# Canis lupus CYB5A, Cytochrome b5 heme-binding domain-containing protein

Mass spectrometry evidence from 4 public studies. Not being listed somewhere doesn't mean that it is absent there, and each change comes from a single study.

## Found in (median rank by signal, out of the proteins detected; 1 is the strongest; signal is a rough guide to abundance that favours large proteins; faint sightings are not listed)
endothelial colony-forming cells	rank 1400 of 7200 (1 study)
SI-6 cells (Canis lupus familiaris with Influenza A virus)	rank 640 of 1300 (1 study)
MDCK cells (Canis lupus familiaris with Influenza A virus)	rank 790 of 1300 (1 study)
mammary tumor	rank 1200 of 2000 (1 study)

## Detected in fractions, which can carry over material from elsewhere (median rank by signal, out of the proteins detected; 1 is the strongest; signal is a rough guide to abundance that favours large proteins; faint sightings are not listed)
duodenum, mucus	rank 250 of 3300 (1 study)
jejunum, mucus	rank 310 of 3500 (1 study)
ileum, mucus	rank 370 of 3100 (1 study)
distal colon, mucus	rank 390 of 3600 (1 study)
cecum, mucus	rank 390 of 2700 (1 study)
proximal colon, mucus	rank 470 of 3200 (1 study)